## mig-22, Chondroitin sulfate synthase mig-22 in Caenorhabditis elegans

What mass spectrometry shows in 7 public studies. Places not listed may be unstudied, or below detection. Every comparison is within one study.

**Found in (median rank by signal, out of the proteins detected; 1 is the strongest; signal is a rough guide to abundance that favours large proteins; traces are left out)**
  young adult | #2000 of 5400 (1 study)
  whole body | #2400 of 5300 (2 studies, 1600 to 3200)
  whole animal | #2800 of 5500 (2 studies, 1900 to 3700)
  whole organism | #2900 of 4800 (2 studies)
  L4 larva | #4100 of 6000 (1 study)